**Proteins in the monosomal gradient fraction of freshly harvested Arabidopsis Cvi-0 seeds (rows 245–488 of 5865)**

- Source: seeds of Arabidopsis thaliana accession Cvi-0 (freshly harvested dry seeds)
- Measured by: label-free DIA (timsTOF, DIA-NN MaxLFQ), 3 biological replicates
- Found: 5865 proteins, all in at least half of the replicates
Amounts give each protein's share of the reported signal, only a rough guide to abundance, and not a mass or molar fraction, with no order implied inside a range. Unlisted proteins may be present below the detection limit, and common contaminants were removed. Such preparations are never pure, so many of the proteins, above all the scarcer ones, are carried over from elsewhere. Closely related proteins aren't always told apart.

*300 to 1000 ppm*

| gene name | accession | protein | annotated in |
| --- | --- | --- | --- |
| accD | P56765 | Acetyl-coenzyme A carboxylase carboxyl transferase subunit beta, chloroplastic | plastid and chloroplast |
| ACP1 | P11829 | Acyl carrier protein 1, chloroplastic | plastid and chloroplast |
| ACT1/ACT3 | P0CJ46 | Actin-1 | cytoplasm and cytoskeleton |
| ADF3 | Q9ZSK4 | Actin-depolymerizing factor 3 | cytoplasm and cytoskeleton |
| AED3 | O04496 | Aspartyl protease AED3 | secreted and extracellular space |
| AER | Q39172 | NADPH-dependent oxidoreductase 2-alkenal reductase | cytoplasm and nucleus |
| AGAL3 | Q8VXZ7 | Alpha-galactosidase 3 | secreted and cell wall |
| AIM1 | Q9ZPI6 | Peroxisomal fatty acid beta-oxidation multifunctional protein AIM1 | peroxisome |
| ALDH11A3 | Q1WIQ6 | NADP-dependent glyceraldehyde-3-phosphate dehydrogenase | cytoplasm |
| ARF2-B/ARF1/ARF2-A | P0DH91 | ADP-ribosylation factor 2-B | Golgi |
| At1g21900 | Q8RWM6 | Transmembrane emp24 domain-containing protein p24delta5 | endoplasmic reticulum |
| At1g23190 | O49299 | Probable phosphoglucomutase, cytoplasmic 1 | cytoplasm |
| At1g27990 | Q9C7F4 | AT1G27990 protein |  |
| At1g33490 | Q9C803 | E3 ubiquitin-protein ligase |  |
| At1g53240 | Q9ZP06 | Malate dehydrogenase 1, mitochondrial | mitochondrion |
| At1g62640 | P49243 | Beta-ketoacyl-[acyl-carrier-protein] synthase III, chloroplastic | plastid and chloroplast |
| At1g66430 | Q9C524 | Probable fructokinase-6, chloroplastic | plastid and chloroplast |
| At2g05580 | Q9SL09 | Glycine-rich protein family |  |
| At2g21160 | P45434 | Translocon-associated protein subunit alpha | endoplasmic reticulum |
| At2g22230 | Q9SIE3 | 3-hydroxyacyl-[acyl-carrier-protein] dehydratase |  |
| At2g34250 | O80774 | AT2G34250 protein |  |
| At2g34700 | O64586 | Pollen Ole e 1 allergen and extensin family protein |  |
| At2g34740 | O64583 | Probable protein phosphatase 2C 28 |  |
| At2g44310 | O64866 | Calcium-binding EF-hand family protein |  |
| At3g04200 | Q9M8X6 | Germin-like protein subfamily 1 member 6 | secreted and extracellular space |
| At3g12800 | Q9LTV6 | Peroxisomal 2,4-dienoyl-CoA reductase [(3E)-enoyl-CoA-producing] | peroxisome |
| At3g17020 | Q9LSP5 | AT3g17020/K14A17_14 |  |
| At3g19920 | A0A1I9LLD2 | BTB/POZ domain protein |  |
| At3g47520 | Q9SN86 | Malate dehydrogenase, chloroplastic | plastid and chloroplast |
| At4g03200 | F4JI63 | Catalytics |  |
| At4g10320 | F4JLM5 | Isoleucine--tRNA ligase, cytoplasmic | cytoplasm and cytosol |
| At4g27450 | Q93V62 | AT4g27450/F27G19_50 |  |
| At4g27530 | Q9T077 | At4g27530 |  |
| At4g31490/At4g31480 | Q9SV20 | Coatomer subunit beta-2 | cytoplasm and Golgi |
| At5g02240 | Q94EG6 | Uncharacterized protein At5g02240 |  |
| At5g05010 | Q93Y22 | Coatomer subunit delta | cytoplasm and Golgi |
| At5g06290 | Q9C5R8 | 2-Cys peroxiredoxin BAS1-like, chloroplastic | plastid and chloroplast |
| At5g10160 | Q9LX13 | 3-hydroxyacyl-[acyl-carrier-protein] dehydratase |  |
| At5g13850/At3g12390 | Q6ICZ8 | Nascent polypeptide-associated complex subunit alpha-like protein 3 |  |
| At5g14450 | Q9LY84 | GDSL esterase/lipase At5g14450 | secreted |
| At5g14590 | Q8LPJ5 | Isocitrate dehydrogenase [NADP], chloroplastic/mitochondrial | plastid and chloroplast |
| At5g19860 | Q7XA63 | At5g19860 |  |
| At5g39410 | Q8LGI2 | Probable mitochondrial saccharopine dehydrogenase-like oxidoreductase At5g39410 | mitochondrion |
| BGLC1 | A0A1P8BG25 | Glycosyl hydrolase family protein |  |
| BGLU44 | Q9LV33 | Beta-glucosidase 44 | secreted |
| BIP1 | Q9LKR3 | Heat shock 70 kDa protein BIP1 | endoplasmic reticulum and nucleus |
| CAT2 | P25819 | Catalase-2 | cytoplasm and cytosol |
| CAT3 | Q42547 | Catalase-3 | peroxisome |
| CCT1 | P28769 | T-complex protein 1 subunit alpha | cytoplasm |
| CCT6B/CCT6A | Q8L7N0 | T-complex protein 1 subunit zeta 2 | cytoplasm |
| CDC48A/CDC48E/CDC48D | P54609 | Cell division control protein 48 homolog A | nucleus and cytoplasm |
| CHC2/CHC1 | Q0WLB5 | Clathrin heavy chain 2 | cytoplasmic vesicle membrane and membrane |
| CLB | Q9LEX1 | Calcium-dependent lipid-binding protein | nucleus |
| CLPR1 | Q9XJ35 | ATP-dependent Clp protease proteolytic subunit-related protein 1, chloroplastic | plastid and chloroplast |
| CPN20 | O65282 | 20 kDa chaperonin, chloroplastic | plastid and chloroplast |
| CPN60B1/CPN60B2 | P21240 | Chaperonin 60 subunit beta 1, chloroplastic | plastid and chloroplast |
| CPN60B3/CPN60B1/CPN60B2 | C0Z361 | Chaperonin 60 subunit beta 3, chloroplastic | plastid and chloroplast |
| CRT1 | O04151 | Calreticulin-1 | endoplasmic reticulum |
| CSP4 | Q38896 | Cold shock domain-containing protein 4 | cytoplasm and nucleus |
| CYCLASE1 | Q93V74 | Cyclase-like protein 1 | secreted and extracellular space |
| CYP18-4 | Q42406 | Peptidyl-prolyl cis-trans isomerase CYP18-4 | cytoplasm |
| CYP20-3 | P34791 | Peptidyl-prolyl cis-trans isomerase CYP20-3, chloroplastic | plastid and chloroplast |
| CYP21-4 | Q9C835 | Peptidyl-prolyl cis-trans isomerase CYP21-4 | membrane |
| DHAR1 | Q9FWR4 | Glutathione S-transferase DHAR1, mitochondrial | mitochondrion and cytoplasm |
| DJ1B | Q9MAH3 | Protein DJ-1 homolog B | plastid and chloroplast |
| DOG1 | A0SVK0 | Protein DELAY OF GERMINATION 1 | nucleus |
| DRP1A | P42697 | Phragmoplastin DRP1A | cytoplasm and cytoskeleton |
| DRP2B | Q9LQ55 | Dynamin-2B | cytoplasm and cytoskeleton |
| EBP1 | Q96327 | ERBB-3 BINDING PROTEIN 1 | nucleus |
| ECP63 | Q9SKP0 | Late embryogenesis abundant protein ECP63 |  |
| EIF6-2 | Q9M060 | Eukaryotic translation initiation factor 6-2 | cytoplasm and nucleus |
| ENO1 | Q9C9C4 | Enolase 1, chloroplastic | plastid and chloroplast |
| ENODL2 | Q9T076 | Early nodulin-like protein 2 | cell membrane |
| FAD-OXR | Q9SUC6 | Berberine bridge enzyme-like 22 | secreted and cell wall |
| FAP1 | Q9M1X2 | Fatty-acid-binding protein 1 | plastid and chloroplast |
| FBA3 | Q9ZU52 | Fructose-bisphosphate aldolase 3, chloroplastic | plastid and chloroplast |
| FDH1 | Q9S7E4 | Formate dehydrogenase, chloroplastic/mitochondrial | mitochondrion and plastid |
| FKBP16-3 | O22870 | Peptidyl-prolyl cis-trans isomerase FKBP16-3, chloroplastic | plastid and chloroplast |
| FLA1 | Q9FM65 | Fasciclin-like arabinogalactan protein 1 | secreted and extracellular space |
| FLA8 | O22126 | Fasciclin-like arabinogalactan protein 8 | cell membrane |
| FTIP4/FTIP3 | Q9C8H3 | FT-interacting protein 4 | endoplasmic reticulum and cytoplasm |
| GDH1 | Q43314 | Glutamate dehydrogenase 1 |  |
| GLN1-3 | Q9LVI8 | Glutamine synthetase cytosolic isozyme 1-3 | cytoplasm |
| GRF10 | P48347 | 14-3-3-like protein GF14 epsilon | nucleus and cytoplasm |
| GRXC2 | Q9FNE2 | Glutaredoxin-C2 | cytoplasm |
| GSTU19 | Q9ZRW8 | Glutathione S-transferase U19 | cytoplasm and cytosol |
| GSTU20 | Q8L7C9 | Glutathione S-transferase U20 | nucleus and cytoplasm |
| HSP70-10 | Q9LDZ0 | Heat shock 70 kDa protein 10, mitochondrial | mitochondrion |
| HSP70-7/HSP70-6 | Q9LTX9 | Heat shock 70 kDa protein 7, chloroplastic | plastid and chloroplast |
| HSP90-1 | P27323 | Heat shock protein 90-1 | cytoplasm |
| HSP90-4/HSP90-2 | O03986 | Heat shock protein 90-4 | cytoplasm |
| ICL | P28297 | Isocitrate lyase | glyoxysome |
| IPP2 | Q42553 | Isopentenyl-diphosphate Delta-isomerase II, chloroplastic | plastid and chloroplast |
| JAL36 | Q9LIF8 | Jacalin-related lectin 36 |  |
| KAS2 | Q9C9P4 | 3-oxoacyl-[acyl-carrier-protein] synthase II, chloroplastic | plastid and chloroplast |
| LDIP | Q9FFC9 | Voltage-dependent L-type calcium channel subunit |  |
| LEA | Q96261 | Probable dehydrin LEA |  |
| LTPG1 | Q9C7F7 | Non-specific lipid transfer protein GPI-anchored 1 | cell membrane and secreted |
| M10 | O81483 | Late embryogenesis abundant protein M10 |  |
| MDH1 | P93819 | Malate dehydrogenase 1, cytoplasmic | cytoplasm |
| MDH2/MDH1 | P57106 | Malate dehydrogenase 2, cytoplasmic | cytoplasm |
| MJE4.15 | Q9FJS3 | Glycine-rich protein family |  |
| MLP31 | Q941R6 | MLP-like protein 31 |  |
| MTG13.11 | Q8H0X5 | Low-density receptor-like protein |  |
| MUA22.2 | Q94BY3 | Translocon-associated protein subunit beta |  |
| NDPK3 | O49203 | Nucleoside diphosphate kinase III, chloroplastic/mitochondrial | plastid and chloroplast |
| NIT1 | P32961 | Nitrilase 1 |  |
| OASA1 | P47998 | Cysteine synthase 1 | cytoplasm |
| OBAP2C | Q9C7N3 | Oil body-associated protein 2C |  |
| P23-1 | Q8L7U4 | Co-chaperone protein p23-1 | cytoplasm and nucleus |
| PAB1 | O23708 | Proteasome subunit alpha type-2-A | cytoplasm and nucleus |
| PAC2/PAC1 | F4JJE5 | Putative proteasome subunit alpha type-4-B | cytoplasm and nucleus |
| PAD2/PAD1 | O24616 | Proteasome subunit alpha type-7-B | cytoplasm and nucleus |
| PAE1/PAE2 | O81149 | Proteasome subunit alpha type-5-A | cytoplasm and nucleus |
| PAF1 | P34066 | Proteasome subunit alpha type-1-A | cytoplasm and nucleus |
| PAG1 | O23715 | Proteasome subunit alpha type-3 | cytoplasm and nucleus |
| PARP3 | Q9FK91 | Protein ADP-ribosyltransferase PARP3 | nucleus |
| PBA1 | Q8LD27 | Proteasome subunit beta type-6 | cytoplasm and nucleus |
| PBC2/PBC1 | O81153 | Proteasome subunit beta type-3-B | cytoplasm and nucleus |
| PBD1/PBD2 | O23714 | Proteasome subunit beta type-2-A | cytoplasm and nucleus |
| PBF1 | P42742 | Proteasome subunit beta type-1 | cytoplasm and nucleus |
| PDH-E1 ALPHA | O24457 | Pyruvate dehydrogenase E1 component subunit alpha-3, chloroplastic | plastid and chloroplast |
| PDH2 | Q38799 | Pyruvate dehydrogenase E1 component subunit beta-1, mitochondrial | mitochondrion |
| PDIL1-2 | Q9SRG3 | Protein disulfide isomerase-like 1-2 | endoplasmic reticulum |
| PGD2 | Q9FWA3 | 6-phosphogluconate dehydrogenase, decarboxylating 2 | cytoplasm and cytosol |
| PGIC | P34795 | Glucose-6-phosphate isomerase, cytosolic | cytoplasm |
| PGK1 | Q9LD57 | Phosphoglycerate kinase 1, chloroplastic | plastid and chloroplast |
| PLAT1 | O65660 | PLAT domain-containing protein 1 | endoplasmic reticulum and plastid |
| PLP1 | O23179 | Patatin-like protein 1 | cytoplasm |
| PPI1 | O23144 | Proton pump-interactor 1 | cell membrane and endoplasmic reticulum |
| PSBO1/PSBO2 | P23321 | Oxygen-evolving enhancer protein 1-1, chloroplastic | plastid and chloroplast |
| PSBS | Q9XF91 | Photosystem II 22 kDa protein, chloroplastic | plastid and chloroplast |
| PV42B | Q8GXI9 | SNF1-related protein kinase regulatory subunit gamma-like PV42b |  |
| PYD1 | Q9LVI9 | Dihydropyrimidine dehydrogenase (NADP(+)), chloroplastic | plastid and chloroplast |
| PYRE-F | Q42586 | Uridine 5'-monophosphate synthase |  |
| RABB1C/RABB1B | P92963 | Ras-related protein RABB1c | cell membrane |
| RABD1 | Q9ZRE2 | Ras-related protein RABD1 | Golgi |
| RABG3D/RABG3C | Q9C820 | Ras-related protein RABG3d | cell membrane |
| RBCS-1A | P10795 | Ribulose bisphosphate carboxylase small subunit 1A, chloroplastic | plastid and chloroplast |
| RBG7 | Q03250 | Glycine-rich RNA-binding protein 7 | cytoplasm and nucleus |
| RGGB/RGGC | O23593 | RGG repeats nuclear RNA binding protein B | nucleus and cytoplasm |
| RH15/RH56 | Q56XG6 | DEAD-box ATP-dependent RNA helicase 15 | nucleus |
| RPI3 | Q9S726 | Probable ribose-5-phosphate isomerase 3, chloroplastic | plastid and chloroplast |
| RPL10A | Q93VT9 | Large ribosomal subunit protein uL16z | cytoplasm and nucleus |
| RPL10AA | Q8VZB9 | Large ribosomal subunit protein uL1z |  |
| RPL10C | Q93W22 | Large ribosomal subunit protein uL16x |  |
| RPL13AA | Q9SFU1 | Large ribosomal subunit protein uL13z |  |
| RPL13AD | Q9FKC0 | Large ribosomal subunit protein uL13w |  |
| RPL13D | Q9FF90 | Large ribosomal subunit protein eL13x |  |
| RPL14A | Q9SIM4 | Large ribosomal subunit protein eL14z |  |
| RPL17A | Q93VI3 | Large ribosomal subunit protein uL22z |  |
| RPL18C | Q940B0 | Large ribosomal subunit protein eL18x |  |
| RPL19B | Q9LUQ6 | Large ribosomal subunit protein eL19z |  |
| RPL31A/RPL31B | Q9SLL7 | Large ribosomal subunit protein eL31z |  |
| RPL32B | Q9FHG2 | Large ribosomal subunit protein eL32y |  |
| RPL35D | Q9LZ41 | Large ribosomal subunit protein uL29w |  |
| RPL6A | Q9FZ76 | Large ribosomal subunit protein eL6z |  |
| RPL7D | Q9LHP1 | Large ribosomal subunit protein uL30w |  |
| RPN10 | P55034 | 26S proteasome non-ATPase regulatory subunit 4 homolog |  |
| RPN11 | Q9LT08 | 26S proteasome non-ATPase regulatory subunit 14 homolog |  |
| RPN3A | Q9LNU4 | 26S proteasome non-ATPase regulatory subunit 3 homolog A |  |
| RPN5B/RPN5A | Q8VWK0 | 26S proteasome non-ATPase regulatory subunit 12 homolog B | cytoplasm and nucleus |
| RPN9A | Q8RWF0 | 26S proteasome non-ATPase regulatory subunit 13 homolog A |  |
| RPP2D | Q9LXM8 | Large ribosomal subunit protein P2w |  |
| RPS10A | Q9SW09 | Small ribosomal subunit protein eS10z | cytoplasm |
| RPS10B | Q9FFS8 | Small ribosomal subunit protein eS10y | cytoplasm |
| RPS15AA/RPS15AD | P42798 | Small ribosomal subunit protein uS8z/uS8w | cytoplasm |
| RPS19C/RPS19B/RPS19A | Q9FNP8 | Small ribosomal subunit protein eS19x |  |
| RPS24A | Q9SS17 | Small ribosomal subunit protein eS24z |  |
| RPS30A | P49689 | Small ribosomal subunit protein eS30z/eS30y/eS30x |  |
| RPS3A | Q9SIP7 | Small ribosomal subunit protein uS3z |  |
| RPS3B/RPS3A | Q9M339 | Small ribosomal subunit protein uS3y |  |
| RPS5B/RPS5A | P51427 | Small ribosomal subunit protein uS7y |  |
| RPS6B | P51430 | Small ribosomal subunit protein eS6y |  |
| RPT1A | Q9SSB5 | 26S proteasome regulatory subunit 7 homolog A | cytoplasm and nucleus |
| RPT2A | Q9SZD4 | 26S proteasome regulatory subunit 4 homolog A | cytoplasm and p-body |
| RPT3 | Q9SEI4 | 26S proteasome regulatory subunit 6B homolog | cytoplasm and nucleus |
| RPT6B/RPT6A | Q94BQ2 | 26S proteasome regulatory subunit 8 homolog B | cytoplasm and nucleus |
| RTNLB1 | Q9SUR3 | Reticulon-like protein B1 | endoplasmic reticulum and cell membrane |
| SAHH1/SAHH2 | O23255 | Adenosylhomocysteinase 1 |  |
| SAM2/SAM1/METK4/… | P17562 | S-adenosylmethionine synthase 2 | cytoplasm |
| SBP1 | O23264 | Selenium-binding protein 1 |  |
| SCAMP3 | Q9M5P2 | Secretory carrier-associated membrane protein 3 | cell membrane and cytoplasmic vesicle |
| SHM4 | O23254 | Serine hydroxymethyltransferase 4 | cytoplasm |
| SPDSYN1 | Q9ZUB3 | Spermidine synthase 1 |  |
| STR1 | O64530 | Thiosulfate/3-mercaptopyruvate sulfurtransferase 1, mitochondrial | mitochondrion |
| SUS3 | Q9M111 | Sucrose synthase 3 |  |
| T12E18_90 | Q9M2U7 | AT3g54400/T12E18_90 |  |
| T22K18.16 | Q9SR67 | AT3g10020/T22K18_16 |  |
| TIF3A1 | Q9LD55 | Eukaryotic translation initiation factor 3 subunit A | cytoplasm |
| TKL-1 | Q8RWV0 | Transketolase-1, chloroplastic | plastid and chloroplast |
| TKL-2 | F4IW47 | Transketolase-2, chloroplastic | plastid and chloroplast |
| TMN1 | Q940G0 | Transmembrane 9 superfamily member 1 | endosome membrane and Golgi |
| TMN12 | F4JRE0 | Transmembrane 9 superfamily member 12 | endosome membrane and Golgi |
| TMN2/TMN3 | Q940S0 | Transmembrane 9 superfamily member 2 | endosome membrane and Golgi |
| TSN1 | Q8VZG7 | Ribonuclease TUDOR 1 | cytoplasm and cytoplasmic granule |
| TUBA6 | P29511 | Tubulin alpha-6 chain | cytoplasm and cytoskeleton |
| TUFA | P17745 | Elongation factor Tu, chloroplastic | plastid and chloroplast |
| UGP2 | Q9M9P3 | UTP--glucose-1-phosphate uridylyltransferase 2 | cytoplasm |
| VAMP722/VAMP721 | P47192 | Vesicle-associated membrane protein 722 | cell membrane and early endosome membrane |
| VHA-E1 | Q39258 | V-type proton ATPase subunit E1 | vacuole |
| VIPP1 | O80796 | Membrane-associated protein VIPP1, chloroplastic | plastid and chloroplast |
| VSR6 | Q9FYH7 | Vacuolar-sorting receptor 6 | membrane and Golgi |
| XERO1 | P25863 | Dehydrin Xero 1 |  |
| XYLA | Q9FKK7 | Xylose isomerase |  |

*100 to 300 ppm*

| gene | accession | protein name | annotated in |
| --- | --- | --- | --- |
| At1g10590 | Q9XIJ0 | Nucleic acid-binding, OB-fold-like protein |  |
| At1g57720 | Q9FVT2 | Probable elongation factor 1-gamma 2 |  |
| At2g37660 | O80934 | Uncharacterized protein At2g37660, chloroplastic | plastid and chloroplast |
| At3g11710 | Q9ZPI1 | Lysine--tRNA ligase, cytoplasmic | cytoplasm and cytosol |
| At3g16190 | Q93Z51 | Probable inactive nicotinamidase At3g16190 |  |
| ATUSP | Q9M328 | AT3g53990 |  |
| CAT1 | Q96528 | Catalase-1 | cytoplasm |
| CCT8 | Q94K05 | T-complex protein 1 subunit theta | cytoplasm |
| EBM | Q75W54 | Mannosylglycoprotein endo-beta-mannosidase |  |
| ECR | Q9M2U2 | Very-long-chain enoyl-CoA reductase | endoplasmic reticulum |
| ENODL14 | Q9SK27 | Early nodulin-like protein 14 | cell membrane |
| GSTF2/GSTF3 | P46422 | Glutathione S-transferase F2 | cytoplasm and cytosol |
| HSP70-6 | Q9STW6 | Heat shock 70 kDa protein 6, chloroplastic | plastid and chloroplast |
| KAB1 | O23016 | Probable voltage-gated potassium channel subunit beta |  |
| KETCH1 | Q93VS8 | ARM repeat superfamily protein |  |
| MJC20.20 | Q9FHX6 | Dbj|BAA84809.1 |  |
| PBD2 | O24633 | Proteasome subunit beta type-2-B | cytoplasm and nucleus |
| PDC2 | Q9FFT4 | Pyruvate decarboxylase 2 |  |
| PDIL1-4 | Q9FF55 | Protein disulfide isomerase-like 1-4 | endoplasmic reticulum and Golgi |
| PGM2 | Q9M9K1 | Probable 2,3-bisphosphoglycerate-independent phosphoglycerate mutase 2 | cytoplasm |
| PRXIIF | Q9M7T0 | Peroxiredoxin-2F, mitochondrial | mitochondrion |
| RDL4 | Q9SUT0 | Probable cysteine protease RDL4 |  |
| RPE | Q9SAU2 | Ribulose-5-phosphate-3-epimerase, chloroplastic | plastid and chloroplast |
| RPL11 | Q9MAP3 | Large ribosomal subunit protein uL11c | plastid and chloroplast |
| RPL27B | Q8LCL3 | Large ribosomal subunit protein eL27y |  |
| RPL34C | Q9LJW6 | Large ribosomal subunit protein eL34x |  |
| RPL8C | Q42064 | Large ribosomal subunit protein uL2x |  |
| RPS12C | Q9SKZ3 | Small ribosomal subunit protein eS12y |  |
| RPS3AA | Q9CAV0 | Small ribosomal subunit protein eS1z | cytoplasm |
| SAR1A/SAR1B | O04834 | Small COPII coat GTPase SAR1A | endoplasmic reticulum and Golgi |
| SBTI1.1 | Q84WS0 | Subtilisin-like protease SBT1.1 | secreted and extracellular space |
| SDH1-1 | O82663 | Succinate dehydrogenase [ubiquinone] flavoprotein subunit 1, mitochondrial | mitochondrion |
| SDH2-3 | Q9FJP9 | Succinate dehydrogenase [ubiquinone] iron-sulfur subunit 3, mitochondrial | mitochondrion |
| TMN11 | Q9FYQ8 | Transmembrane 9 superfamily member 11 | endosome membrane and Golgi |
| TMN8/TMN9 | F4KIB2 | Transmembrane 9 superfamily member 8 | endosome membrane and Golgi |
| TSPO | O82245 | Translocator protein homolog | endoplasmic reticulum and Golgi |
| VHA-B2 | Q9SZN1 | V-type proton ATPase subunit B2 | vacuole |
| VTE1 | Q94FY7 | Tocopherol cyclase, chloroplastic | plastid and chloroplast |
| XYL1 | Q9S7Y7 | Alpha-xylosidase 1 | secreted and cell wall |